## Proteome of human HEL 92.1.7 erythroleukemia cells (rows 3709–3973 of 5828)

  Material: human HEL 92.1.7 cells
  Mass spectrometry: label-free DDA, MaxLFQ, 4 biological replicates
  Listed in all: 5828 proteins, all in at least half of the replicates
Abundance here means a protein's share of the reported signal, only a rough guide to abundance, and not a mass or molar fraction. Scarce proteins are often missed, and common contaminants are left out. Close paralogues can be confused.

| gene | protein id | protein | amount (ppm) | detected in |
| --- | --- | --- | --- | --- |
| PDF | Q9HBH1 | Peptide deformylase, mitochondrial | 18 | 4/4 |
| POLR2D | O15514 | DNA-directed RNA polymerase II subunit RPB4 | 18 | 3/4 |
| MNAT1 | P51948 | CDK-activating kinase assembly factor MAT1 | 18 | 4/4 |
| VPS53 | Q5VIR6 | Vacuolar protein sorting-associated protein 53 homolog | 18 | 4/4 |
| COMMD8 | Q9NX08 | COMM domain-containing protein 8 | 18 | 4/4 |
| DENND4C | Q5VZ89 | DENN domain-containing protein 4C | 18 | 4/4 |
| SDHC | Q99643 | Succinate dehydrogenase cytochrome b560 subunit, mitochondrial | 18 | 4/4 |
| PAN3 | Q58A45 | PAN2-PAN3 deadenylation complex subunit PAN3 | 18 | 4/4 |
| APOBEC3G | Q9HC16 | DNA dC->dU-editing enzyme APOBEC-3G | 18 | 4/4 |
| PURA | Q00577 | Transcriptional activator protein Pur-alpha | 18 | 4/4 |
| REPIN1 | Q9BWE0 | DNA-binding protein REPIN1 | 18 | 4/4 |
| SAMD9 | Q5K651 | Sterile alpha motif domain-containing protein 9 | 18 | 4/4 |
| SNIP1 | Q8TAD8 | Smad nuclear-interacting protein 1 | 18 | 4/4 |
| ORC5 | O43913 | Origin recognition complex subunit 5 | 18 | 4/4 |
| GMFB | P60983 | Glia maturation factor beta | 18 | 4/4 |
| TRIM65 | Q6PJ69 | E3 ubiquitin-protein ligase TRIM65 | 18 | 4/4 |
| ALG1 | Q9BT22 | Chitobiosyldiphosphodolichol beta-mannosyltransferase | 18 | 4/4 |
| CLP1 | Q92989 | Polyribonucleotide 5'-hydroxyl-kinase Clp1 | 18 | 4/4 |
| ALG8 | Q9BVK2 | Dolichyl pyrophosphate Glc1Man9GlcNAc2 alpha-1,3-glucosyltransferase | 18 | 4/4 |
| UBQLN2 | Q9UHD9 | Ubiquilin-2 | 18 | 4/4 |
| PPP1R21 | Q6ZMI0 | Protein phosphatase 1 regulatory subunit 21 | 18 | 4/4 |
| ZFP91 | Q96JP5 | E3 ubiquitin-protein ligase ZFP91 | 17 | 4/4 |
| ERGIC2 | Q96RQ1 | Endoplasmic reticulum-Golgi intermediate compartment protein 2 | 17 | 4/4 |
| NRF1 | Q16656 | Nuclear respiratory factor 1 | 17 | 3/4 |
| SLBP | Q14493 | Histone RNA hairpin-binding protein | 17 | 4/4 |
| MAN1A1 | P33908 | Mannosyl-oligosaccharide 1,2-alpha-mannosidase IA | 17 | 4/4 |
| GEMIN2 | O14893 | Gem-associated protein 2 | 17 | 4/4 |
| RIMOC1 | A6NDU8 | RAB7A-interacting MON1-CCZ1 complex subunit 1 | 17 | 4/4 |
| INPP1 | P49441 | Inositol polyphosphate 1-phosphatase | 17 | 4/4 |
| EDEM3 | Q9BZQ6 | ER degradation-enhancing alpha-mannosidase-like protein 3 | 17 | 4/4 |
| PMM2 | O15305 | Phosphomannomutase 2 | 17 | 4/4 |
| NUBP1 | P53384 | Cytosolic Fe-S cluster assembly factor NUBP1 | 17 | 4/4 |
| MAGEA1 | P43355 | Melanoma-associated antigen 1 | 17 | 4/4 |
| STX18 | Q9P2W9 | Syntaxin-18 | 17 | 4/4 |
| SYNGR2 | O43760 | Synaptogyrin-2 | 17 | 4/4 |
| SP1 | P08047 | Transcription factor Sp1 | 17 | 4/4 |
| CKAP2L | Q8IYA6 | Cytoskeleton-associated protein 2-like | 17 | 4/4 |
| KDM5C | P41229 | Lysine-specific demethylase 5C | 17 | 4/4 |
| CDK2AP1/CDK2AP2 | O14519 | Cyclin-dependent kinase 2-associated protein 1 | 17 | 4/4 |
| GBA1 | P04062 | Lysosomal acid glucosylceramidase | 17 | 4/4 |
| MED15 | Q96RN5 | Mediator of RNA polymerase II transcription subunit 15 | 17 | 4/4 |
| ACAD8 | Q9UKU7 | Isobutyryl-CoA dehydrogenase, mitochondrial | 17 | 4/4 |
| SNUPN | O95149 | Snurportin-1 | 17 | 4/4 |
| KATNA1 | O75449 | Katanin p60 ATPase-containing subunit A1 | 17 | 4/4 |
| EEF2K | O00418 | Eukaryotic elongation factor 2 kinase | 17 | 4/4 |
| PREPL | Q4J6C6 | Prolyl endopeptidase-like | 17 | 4/4 |
| MRPL28 | Q13084 | Large ribosomal subunit protein bL28m | 17 | 4/4 |
| FBXO30 | Q8TB52 | F-box only protein 30 | 17 | 4/4 |
| PLEKHF2 | Q9H8W4 | Pleckstrin homology domain-containing family F member 2 | 17 | 4/4 |
| NRBF2 | Q96F24 | Nuclear receptor-binding factor 2 | 17 | 4/4 |
| AGAP2 | Q99490 | Arf-GAP with GTPase, ANK repeat and PH domain-containing protein 2 | 17 | 4/4 |
| CBLL1 | Q75N03 | E3 ubiquitin-protein ligase Hakai | 17 | 4/4 |
| COA3 | Q9Y2R0 | Cytochrome c oxidase assembly factor 3 homolog, mitochondrial | 17 | 4/4 |
| RPUSD3 | Q6P087 | Mitochondrial mRNA pseudouridine synthase RPUSD3 | 17 | 4/4 |
| TRIM21 | P19474 | E3 ubiquitin-protein ligase TRIM21 | 17 | 4/4 |
| PPP2R5E | Q16537 | Serine/threonine-protein phosphatase 2A 56 kDa regulatory subunit epsilon isoform | 17 | 4/4 |
| GCC2 | Q8IWJ2 | GRIP and coiled-coil domain-containing protein 2 | 17 | 4/4 |
| LPCAT3 | Q6P1A2 | Lysophospholipid acyltransferase 5 | 17 | 4/4 |
| AAR2 | Q9Y312 | Protein AAR2 homolog | 17 | 4/4 |
| ATAD3B | Q5T9A4 | ATPase family AAA domain-containing protein 3B | 17 | 4/4 |
| DIAPH3 | Q9NSV4 | Protein diaphanous homolog 3 | 17 | 4/4 |
| AMFR | Q9UKV5 | E3 ubiquitin-protein ligase AMFR | 17 | 4/4 |
| ZBTB7A | O95365 | Zinc finger and BTB domain-containing protein 7A | 17 | 4/4 |
| BRPF1 | P55201 | Peregrin | 17 | 4/4 |
| ELL | P55199 | RNA polymerase II elongation factor ELL | 17 | 4/4 |
| GATA2 | P23769 | Endothelial transcription factor GATA-2 | 17 | 4/4 |
| SMIM11 | P58511 | Small integral membrane protein 11 | 17 | 4/4 |
| KIAA1143 | Q96AT1 | Uncharacterized protein KIAA1143 | 17 | 4/4 |
| RABGGTB | P53611 | Geranylgeranyl transferase type-2 subunit beta | 17 | 4/4 |
| GPATCH11 | Q8N954 | G patch domain-containing protein 11 | 17 | 4/4 |
| UBE2A | P49459 | Ubiquitin-conjugating enzyme E2 A | 17 | 3/4 |
| YTHDC2 | Q9H6S0 | 3'-5' RNA helicase YTHDC2 | 17 | 4/4 |
| RILP | Q96NA2 | Rab-interacting lysosomal protein | 17 | 4/4 |
| USP36 | Q9P275 | Ubiquitin carboxyl-terminal hydrolase 36 | 17 | 4/4 |
| VAMP7 | P51809 | Vesicle-associated membrane protein 7 | 17 | 4/4 |
| MRPL41 | Q8IXM3 | Large ribosomal subunit protein mL41 | 17 | 4/4 |
| PRCP | P42785 | Lysosomal Pro-X carboxypeptidase | 17 | 4/4 |
| POU2F1 | P14859 | POU domain, class 2, transcription factor 1 | 17 | 4/4 |
| PHF10 | Q8WUB8 | PHD finger protein 10 | 17 | 4/4 |
| BECN1 | Q14457 | Beclin-1 | 17 | 4/4 |
| NAA20 | P61599 | N-alpha-acetyltransferase 20 | 17 | 4/4 |
| ZNF574 | Q6ZN55 | Zinc finger protein 574 | 17 | 4/4 |
| KGD4 | P82909 | Alpha-ketoglutarate dehydrogenase component 4 | 17 | 4/4 |
| NELFE | P18615 | Negative elongation factor E | 17 | 4/4 |
| STK11IP | Q8N1F8 | Serine/threonine-protein kinase 11-interacting protein | 17 | 4/4 |
| AKR1C1 | Q04828 | Aldo-keto reductase family 1 member C1 | 17 | 4/4 |
| ATAD2B | Q9ULI0 | ATPase family AAA domain-containing protein 2B | 17 | 4/4 |
| TUBGCP4 | Q9UGJ1 | Gamma-tubulin complex component 4 | 17 | 4/4 |
| MRPS17 | Q9Y2R5 | Small ribosomal subunit protein uS17m | 17 | 4/4 |
| NFU1 | Q9UMS0 | NFU1 iron-sulfur cluster scaffold homolog, mitochondrial | 17 | 4/4 |
| CCNA2 | P20248 | Cyclin-A2 | 17 | 4/4 |
| MAP3K5 | Q99683 | Mitogen-activated protein kinase kinase kinase 5 | 17 | 3/4 |
| DNMT3A | Q9Y6K1 | DNA (cytosine-5)-methyltransferase 3A | 17 | 4/4 |
| MECP2 | P51608 | Methyl-CpG-binding protein 2 | 17 | 4/4 |
| SH3BGRL2 | Q9UJC5 | SH3 domain-binding glutamic acid-rich-like protein 2 | 17 | 4/4 |
| PI4KB | Q9UBF8 | Phosphatidylinositol 4-kinase beta | 17 | 4/4 |
| WASF1 | Q92558 | Actin-binding protein WASF1 | 17 | 4/4 |
| TMED1 | Q13445 | Transmembrane emp24 domain-containing protein 1 | 16 | 4/4 |
| DAXX | Q9UER7 | Death domain-associated protein 6 | 16 | 4/4 |
| FDX1 | P10109 | Adrenodoxin, mitochondrial | 16 | 4/4 |
| MYO1F | O00160 | Unconventional myosin-If | 16 | 4/4 |
| GGA1 | Q9UJY5 | ADP-ribosylation factor-binding protein GGA1 | 16 | 4/4 |
| GOLGA5 | Q8TBA6 | Golgin subfamily A member 5 | 16 | 3/4 |
| FBXO7 | Q9Y3I1 | F-box only protein 7 | 16 | 4/4 |
| SATB1 | Q01826 | DNA-binding protein SATB1 | 16 | 4/4 |
| NCKIPSD | Q9NZQ3 | NCK-interacting protein with SH3 domain | 16 | 4/4 |
| FBXO22 | Q8NEZ5 | F-box only protein 22 | 16 | 4/4 |
| SMG7 | Q92540 | Nonsense-mediated mRNA decay factor SMG7 | 16 | 4/4 |
| MFF | Q9GZY8 | Mitochondrial fission factor | 16 | 4/4 |
| STK3 | Q13188 | Serine/threonine-protein kinase 3 | 16 | 4/4 |
| GPALPP1 | Q8IXQ4 | GPALPP motifs-containing protein 1 | 16 | 4/4 |
| ATG4B | Q9Y4P1 | Cysteine protease ATG4B | 16 | 4/4 |
| TMEM263 | Q8WUH6 | Transmembrane protein 263 | 16 | 4/4 |
| GSTM2 | P28161 | Glutathione S-transferase Mu 2 | 16 | 4/4 |
| ACADS | P16219 | Short-chain specific acyl-CoA dehydrogenase, mitochondrial | 16 | 4/4 |
| MBLAC2 | Q68D91 | Acyl-coenzyme A thioesterase MBLAC2 | 16 | 4/4 |
| GLA | P06280 | Alpha-galactosidase A | 16 | 4/4 |
| MAEA | Q7L5Y9 | E3 ubiquitin-protein transferase MAEA | 16 | 4/4 |
| NUDT9 | Q9BW91 | ADP-ribose pyrophosphatase, mitochondrial | 16 | 4/4 |
| TRAPPC12 | Q8WVT3 | Trafficking protein particle complex subunit 12 | 16 | 4/4 |
| SLC38A5 | Q8WUX1 | Sodium-coupled neutral amino acid transporter 5 | 16 | 4/4 |
| TUT7 | Q5VYS8 | Terminal uridylyltransferase 7 | 16 | 4/4 |
| MTCH1 | Q9NZJ7 | Mitochondrial carrier homolog 1 | 16 | 4/4 |
| SIL1 | Q9H173 | Nucleotide exchange factor SIL1 | 16 | 4/4 |
| PPP4R3B | Q5MIZ7 | Serine/threonine-protein phosphatase 4 regulatory subunit 3B | 16 | 4/4 |
| C11orf98 | E9PRG8 | Uncharacterized protein C11orf98 | 16 | 4/4 |
| GPAA1 | O43292 | GPI-anchor transamidase component GPAA1 | 16 | 4/4 |
| DLGAP4 | Q9Y2H0 | Disks large-associated protein 4 | 16 | 4/4 |
| OXSM | Q9NWU1 | 3-oxoacyl-[acyl-carrier-protein] synthase, mitochondrial | 16 | 4/4 |
| MGA | Q8IWI9 | MAX gene-associated protein | 16 | 4/4 |
| TCF20 | Q9UGU0 | Transcription factor 20 | 16 | 4/4 |
| TDP2 | O95551 | Tyrosyl-DNA phosphodiesterase 2 | 16 | 4/4 |
| FRY | Q5TBA9 | Protein furry homolog | 16 | 4/4 |
| TUBA8 | Q9NY65 | Tubulin alpha-8 chain | 16 | 4/4 |
| CDAN1 | Q8IWY9 | Codanin-1 | 16 | 4/4 |
| RAPGEF6 | Q8TEU7 | Rap guanine nucleotide exchange factor 6 | 16 | 4/4 |
| MT-ATP6 | P00846 | ATP synthase F(0) complex subunit a | 16 | 3/4 |
| GNE | Q9Y223 | Bifunctional UDP-N-acetylglucosamine 2-epimerase/N-acetylmannosamine kinase | 16 | 4/4 |
| GRAP2 | O75791 | GRB2-related adapter protein 2 | 16 | 4/4 |
| CDCA5 | Q96FF9 | Sororin | 16 | 4/4 |
| TLK2 | Q86UE8 | Serine/threonine-protein kinase tousled-like 2 | 16 | 4/4 |
| SLC33A1 | O00400 | Acetyl-coenzyme A transporter 1 | 16 | 4/4 |
| TRIM26 | Q12899 | Tripartite motif-containing protein 26 | 16 | 4/4 |
| GPX4 | P36969 | Phospholipid hydroperoxide glutathione peroxidase GPX4 | 16 | 4/4 |
| IAH1 | Q2TAA2 | Isoamyl acetate-hydrolyzing esterase 1 homolog | 16 | 4/4 |
| ERLEC1 | Q96DZ1 | Endoplasmic reticulum lectin 1 | 16 | 4/4 |
| ATG7 | O95352 | Ubiquitin-like modifier-activating enzyme ATG7 | 16 | 4/4 |
| ANKRD27 | Q96NW4 | Ankyrin repeat domain-containing protein 27 | 16 | 4/4 |
| TYW3 | Q6IPR3 | tRNA wybutosine-synthesizing protein 3 homolog | 16 | 4/4 |
| ACSL5 | Q9ULC5 | Long-chain-fatty-acid--CoA ligase 5 | 16 | 4/4 |
| STX8 | Q9UNK0 | Syntaxin-8 | 16 | 4/4 |
| NCAPG2 | Q86XI2 | Condensin-2 complex subunit G2 | 16 | 4/4 |
| RRP36 | Q96EU6 | Ribosomal RNA processing protein 36 homolog | 16 | 4/4 |
| OTUD4 | Q01804 | OTU domain-containing protein 4 | 16 | 4/4 |
| CUSTOS | Q96C57 | Protein CUSTOS | 16 | 4/4 |
| ATP2C1 | P98194 | Calcium-transporting ATPase type 2C member 1 | 16 | 4/4 |
| KAT8 | Q9H7Z6 | Histone acetyltransferase KAT8 | 16 | 4/4 |
| MRPL20 | Q9BYC9 | Large ribosomal subunit protein bL20m | 16 | 4/4 |
| C1orf226 | A1L170 | Uncharacterized protein C1orf226 | 16 | 4/4 |
| SLU7 | O95391 | Pre-mRNA-splicing factor SLU7 | 16 | 4/4 |
| CAAP1 | Q9H8G2 | Caspase activity and apoptosis inhibitor 1 | 16 | 4/4 |
| DERPC | P0CG12 | Decreased expression in renal and prostate cancer protein | 16 | 4/4 |
| MFSD10 | Q14728 | Major facilitator superfamily domain-containing protein 10 | 16 | 4/4 |
| ECSIT | Q9BQ95 | Evolutionarily conserved signaling intermediate in Toll pathway, mitochondrial | 16 | 4/4 |
| GRB10 | Q13322 | Growth factor receptor-bound protein 10 | 15 | 4/4 |
| KIDINS220 | Q9ULH0 | Kinase D-interacting substrate of 220 kDa | 15 | 4/4 |
| SDE2 | Q6IQ49 | Splicing regulator SDE2 | 15 | 4/4 |
| CYBA | P13498 | Cytochrome b-245 light chain | 15 | 4/4 |
| CCDC59 | Q9P031 | Thyroid transcription factor 1-associated protein 26 | 15 | 4/4 |
| FCER1G | P30273 | High affinity immunoglobulin epsilon receptor subunit gamma | 15 | 3/4 |
| FADD | Q13158 | FAS-associated death domain protein | 15 | 4/4 |
| PUDP | Q08623 | Pseudouridine-5'-phosphatase | 15 | 4/4 |
| DDX28 | Q9NUL7 | Probable ATP-dependent RNA helicase DDX28 | 15 | 4/4 |
| FNBP4 | Q8N3X1 | Formin-binding protein 4 | 15 | 4/4 |
| STX3 | Q13277 | Syntaxin-3 | 15 | 4/4 |
| CMC2 | Q9NRP2 | COX assembly mitochondrial protein 2 homolog | 15 | 4/4 |
| WARS2 | Q9UGM6 | Tryptophan--tRNA ligase, mitochondrial | 15 | 4/4 |
| NSMCE1 | Q8WV22 | Non-structural maintenance of chromosomes element 1 homolog | 15 | 4/4 |
| ZNF830 | Q96NB3 | Zinc finger protein 830 | 15 | 4/4 |
| ANLN | Q9NQW6 | Anillin | 15 | 4/4 |
| ZNF281 | Q9Y2X9 | Zinc finger protein 281 | 15 | 4/4 |
| FGFR1OP2 | Q9NVK5 | FGFR1 oncogene partner 2 | 15 | 4/4 |
| STAT6 | P42226 | Signal transducer and activator of transcription 6 | 15 | 4/4 |
| TYMP | P19971 | Thymidine phosphorylase | 15 | 4/4 |
| SLC16A7 | O60669 | Monocarboxylate transporter 2 | 15 | 4/4 |
| TMEM14C | Q9P0S9 | Transmembrane protein 14C | 15 | 4/4 |
| POGLUT1 | Q8NBL1 | Protein O-glucosyltransferase 1 | 15 | 4/4 |
| COX7A2L | O14548 | Cytochrome c oxidase subunit 7A2-like, mitochondrial | 15 | 4/4 |
| ATP6AP2 | O75787 | Renin receptor | 15 | 4/4 |
| G6PC3 | Q9BUM1 | Glucose-6-phosphatase 3 | 15 | 3/4 |
| DOK2 | O60496 | Docking protein 2 | 15 | 4/4 |
| PAK1 | Q13153 | Serine/threonine-protein kinase PAK 1 | 15 | 4/4 |
| LIMD1 | Q9UGP4 | LIM domain-containing protein 1 | 15 | 4/4 |
| CD2BP2 | O95400 | CD2 antigen cytoplasmic tail-binding protein 2 | 15 | 3/4 |
| GDI1 | P31150 | Rab GDP dissociation inhibitor alpha | 15 | 4/4 |
| ZNF592 | Q92610 | Zinc finger protein 592 | 15 | 4/4 |
| BLOC1S5 | Q8TDH9 | Biogenesis of lysosome-related organelles complex 1 subunit 5 | 15 | 4/4 |
| GHDC | Q8N2G8 | GH3 domain-containing protein | 15 | 4/4 |
| CDK7 | P50613 | Cyclin-dependent kinase 7 | 15 | 4/4 |
| ASL | P04424 | Argininosuccinate lyase | 15 | 4/4 |
| POLB | P06746 | DNA polymerase beta | 15 | 4/4 |
| EMC7 | Q9NPA0 | Endoplasmic reticulum membrane protein complex subunit 7 | 15 | 4/4 |
| CBFA2T3 | O75081 | Protein CBFA2T3 | 15 | 4/4 |
| FASTKD5 | Q7L8L6 | FAST kinase domain-containing protein 5, mitochondrial | 15 | 4/4 |
| SCO2 | O43819 | Protein SCO2 homolog, mitochondrial | 15 | 4/4 |
| ZNF330 | Q9Y3S2 | Zinc finger protein 330 | 15 | 4/4 |
| EXOC6 | Q8TAG9 | Exocyst complex component 6 | 15 | 4/4 |
| PLXNA4 | Q9HCM2 | Plexin-A4 | 15 | 3/4 |
| FIS1 | Q9Y3D6 | Mitochondrial fission 1 protein | 15 | 4/4 |
| ATP6V1D | Q9Y5K8 | V-type proton ATPase subunit D | 15 | 4/4 |
| PIAS1 | O75925 | E3 SUMO-protein ligase PIAS1 | 15 | 4/4 |
| ARAF | P10398 | Serine/threonine-protein kinase A-Raf | 15 | 4/4 |
| AFG2B | Q9BVQ7 | ATPase family gene 2 protein homolog B | 15 | 4/4 |
| CTH | P32929 | Cystathionine gamma-lyase | 15 | 4/4 |
| KIFBP | Q96EK5 | KIF-binding protein | 15 | 4/4 |
| SRXN1 | Q9BYN0 | Sulfiredoxin-1 | 15 | 3/4 |
| TAMM41 | Q96BW9 | Phosphatidate cytidylyltransferase, mitochondrial | 15 | 4/4 |
| RXRB | P28702 | Retinoic acid receptor RXR-beta | 15 | 4/4 |
| MRPL55 | Q7Z7F7 | Large ribosomal subunit protein mL55 | 15 | 4/4 |
| PARP9 | Q8IXQ6 | Protein mono-ADP-ribosyltransferase PARP9 | 15 | 4/4 |
| WDFY1 | Q8IWB7 | WD repeat and FYVE domain-containing protein 1 | 15 | 4/4 |
| GDE1 | Q9NZC3 | Glycerophosphodiester phosphodiesterase 1 | 15 | 3/4 |
| NAGA | P17050 | Alpha-N-acetylgalactosaminidase | 15 | 4/4 |
| ANK2 | Q01484 | Ankyrin-2 | 15 | 4/4 |
| CAMK2G | Q13555 | Calcium/calmodulin-dependent protein kinase type II subunit gamma | 15 | 4/4 |
| MVK | Q03426 | Mevalonate kinase | 15 | 4/4 |
| AAGAB | Q6PD74 | Alpha- and gamma-adaptin-binding protein p34 | 15 | 4/4 |
| PHKA2 | P46019 | Phosphorylase b kinase regulatory subunit alpha, liver isoform | 15 | 4/4 |
| R3HDM1 | Q15032 | R3H domain-containing protein 1 | 15 | 4/4 |
| ADD1 | P35611 | Alpha-adducin | 15 | 4/4 |
| CD81 | P60033 | CD81 antigen | 15 | 3/4 |
| JAK3 | P52333 | Tyrosine-protein kinase JAK3 | 15 | 4/4 |
| NSRP1 | Q9H0G5 | Nuclear speckle splicing regulatory protein 1 | 15 | 4/4 |
| UBXN6 | Q9BZV1 | UBX domain-containing protein 6 | 15 | 4/4 |
| MAP2K4 | P45985 | Dual specificity mitogen-activated protein kinase kinase 4 | 15 | 4/4 |
| FYCO1 | Q9BQS8 | FYVE and coiled-coil domain-containing protein 1 | 15 | 4/4 |
| SLC25A15 | Q9Y619 | Mitochondrial ornithine transporter 1 | 15 | 4/4 |
| UBL7 | Q96S82 | Ubiquitin-like protein 7 | 15 | 4/4 |
| MGST2 | Q99735 | Microsomal glutathione S-transferase 2 | 15 | 2/4 |
| AKT1 | P31749 | RAC-alpha serine/threonine-protein kinase | 15 | 4/4 |
| DCAF6 | Q58WW2 | DDB1- and CUL4-associated factor 6 | 15 | 4/4 |
| DGLUCY | Q7Z3D6 | D-glutamate cyclase, mitochondrial | 15 | 4/4 |
| HOMER1 | Q86YM7 | Homer protein homolog 1 | 15 | 4/4 |
| ARF5 | P84085 | ADP-ribosylation factor 5 | 15 | 4/4 |
| DDA1 | Q9BW61 | DET1- and DDB1-associated protein 1 | 15 | 4/4 |
| METTL16 | Q86W50 | RNA N(6)-adenosine-methyltransferase METTL16 | 15 | 4/4 |
| TRAM1 | Q15629 | Translocating chain-associated membrane protein 1 | 15 | 4/4 |
| PAXIP1 | Q6ZW49 | PAX-interacting protein 1 | 15 | 4/4 |
| KDM5B | Q9UGL1 | Lysine-specific demethylase 5B | 15 | 4/4 |
| UNK | Q9C0B0 | RING finger protein unkempt homolog | 15 | 4/4 |
| PTPRA | P18433 | Receptor-type tyrosine-protein phosphatase alpha | 15 | 4/4 |
| AP1S1 | P61966 | AP-1 complex subunit sigma-1A | 14 | 4/4 |
| MKNK1 | Q9BUB5 | MAP kinase-interacting serine/threonine-protein kinase 1 | 14 | 4/4 |
| CDC42BPB | Q9Y5S2 | Serine/threonine-protein kinase MRCK beta | 14 | 4/4 |
| NSMCE3 | Q96MG7 | Non-structural maintenance of chromosomes element 3 homolog | 14 | 4/4 |
| HELZ | P42694 | Probable helicase with zinc finger domain | 14 | 4/4 |
| ARMCX3 | Q9UH62 | Armadillo repeat-containing X-linked protein 3 | 14 | 4/4 |
| POM121 | Q96HA1 | Nuclear envelope pore membrane protein POM 121 | 14 | 4/4 |
| OS9 | Q13438 | Protein OS-9 | 14 | 4/4 |
| PTGR2 | Q8N8N7 | Prostaglandin reductase 2 | 14 | 4/4 |
| RECQL4 | O94761 | ATP-dependent DNA helicase Q4 | 14 | 4/4 |
| MT-ND5 | P03915 | NADH-ubiquinone oxidoreductase chain 5 | 14 | 4/4 |
| PPP2R5C | Q13362 | Serine/threonine-protein phosphatase 2A 56 kDa regulatory subunit gamma isoform | 14 | 4/4 |
| METTL5 | Q9NRN9 | rRNA N(6)-adenosine-methyltransferase METTL5 | 14 | 4/4 |
| MKLN1 | Q9UL63 | Muskelin | 14 | 4/4 |